Title: Oryza sativa OSJNBa0042I09.10, E3 ubiquitin-protein ligase RNF170

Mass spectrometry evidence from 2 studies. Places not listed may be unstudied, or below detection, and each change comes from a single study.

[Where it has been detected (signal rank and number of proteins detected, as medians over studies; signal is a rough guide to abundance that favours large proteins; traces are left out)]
  seed; rank 2800 of 6000 (1 study)
  leaf; rank 4400 of 7700 (2 studies, 4200 to 4600)

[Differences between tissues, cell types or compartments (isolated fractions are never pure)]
  seed vs leaf, in Oryza sativa: 1.6x higher (n=3)